# CRISPR-associated protein Cas7 (cas7) in Haloferax volcanii [D4GQN6]

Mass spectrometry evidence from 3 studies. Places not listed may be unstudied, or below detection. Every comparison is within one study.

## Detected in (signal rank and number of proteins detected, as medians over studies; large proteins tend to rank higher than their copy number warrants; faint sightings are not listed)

* cultured cells; #400 of 2100 (2 studies, 260 to 550)

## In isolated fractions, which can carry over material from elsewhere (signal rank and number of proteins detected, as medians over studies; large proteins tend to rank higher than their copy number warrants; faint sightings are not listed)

* cultured cells, soluble fraction; #280 of 2200 (1 study)
* cultured cells, membranes; #370 of 2200 (1 study)